Title: Epn2 – Epsin-2 in Rattus norvegicus [Q9Z1Z3]

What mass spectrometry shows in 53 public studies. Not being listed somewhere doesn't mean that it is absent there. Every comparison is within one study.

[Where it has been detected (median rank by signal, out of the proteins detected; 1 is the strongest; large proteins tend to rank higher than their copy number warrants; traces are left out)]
trigeminal ganglion; no. 1200 of 4800 (1 study)
medial prefrontal cortex; no. 1300 of 4500 (1 study)
bone marrow mesenchymal stromal cells; no. 1800 of 7300 (1 study)
hippocampus; no. 1400 of 4200 (10 studies, middle half 1200 to 1600)
spinal cord; no. 1700 of 5500 (4 studies, 270 to 2800)
medial amygdala; no. 1500 of 4500 (1 study)
oligodendrocyte precursor cells; no. 1300 of 3400 (1 study)
nucleus accumbens; no. 1900 of 5900 (2 studies, 1100 to 2700)
frontal cortex; no. 2000 of 5800 (2 studies, 1700 to 2300)
brain; no. 1500 of 3100 (6 studies, 1300 to 2300)
spermatocytes; no. 1800 of 4300 (1 study)
neocortex; no. 1600 of 3300 (1 study)
visual cortex; no. 1300 of 1900 (1 study)
spermatids; no. 1900 of 4200 (1 study)
heart; no. 2400 of 6400 (3 studies, 980 to 3300)
lateral septum; no. 1900 of 3800 (1 study)
Sertoli cells; no. 2100 of 4400 (1 study)
cortical neurons; no. 2000 of 3300 (2 studies, 1300 to 2700)
INS-1 832/13 cells; no. 2000 of 3200 (1 study)
lung; no. 2600 of 5100 (3 studies, 1300 to 3100)
cerebellar white matter; no. 2600 of 4900 (1 study)
cerebellum molecular layer; no. 2700 of 5100 (1 study)
INS-1E cells; no. 3900 of 10000 (1 study)
glomerulus; no. 3000 of 6200 (1 study)
neurointermediate lobe of pituitary; no. 3300 of 7400 (2 studies, 3000 to 3600)
cardiomyocytes; no. 2700 of 4700 (2 studies, 1900 to 3600)
R28 cells; no. 2800 of 4200 (1 study)
left ventricle; no. 3200 of 5400 (1 study)
cultured neuronal cells; no. 3500 of 6300 (1 study)
atrial cardiomyocytes; no. 3000 of 4400 (1 study)
right ventricle; no. 3400 of 5300 (1 study)
right atrium; no. 3600 of 5700 (1 study)
left atrium; no. 3600 of 5600 (1 study)
primitive heart tube; no. 4700 of 7100 (1 study)
heart primordium; no. 4800 of 7200 (1 study)

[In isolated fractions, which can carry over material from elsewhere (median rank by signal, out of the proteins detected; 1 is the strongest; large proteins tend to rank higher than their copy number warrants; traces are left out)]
INS-1E cells, nucleus; no. 1900 of 9300 (1 study)

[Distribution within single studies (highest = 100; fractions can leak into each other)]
fractions of INS-1E cells: nucleus 100, cytoplasm 42, whole 31, membranes 13

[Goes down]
bronchopulmonary dysplasia model with vehicle vs sham, in lungs of neonatal rats: quantified only in Sham (n=6)
3D spheroid culture vs 2D monolayer culture, in primary cells from DMBA-induced mammary tumours of female Wistar rats, expanded in culture: 1.5-fold (n=5)

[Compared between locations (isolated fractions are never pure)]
synaptic vesicle fraction vs synaptosome fraction, in Rattus norvegicus brain: 3-fold lower (n=3)
membrane fraction vs total lysate, in Rattus norvegicus INS-1E cells: 2.6-fold lower (n=3)
nucleus vs total lysate, in Rattus norvegicus INS-1E cells: 3.1-fold higher (n=3)
kidney vs lung, in Rattus norvegicus: 7.6-fold lower (n=8, technical repeats)
tubules vs glomeruli, after ex vivo perifusion, in Rattus norvegicus: 5.1-fold lower (n=3)
liver vs brain, in Rattus norvegicus: 6.7-fold lower (n=8, technical repeats)
skeletal muscle vs liver, both fresh frozen, in Rattus norvegicus: 3.1-fold higher (n=4)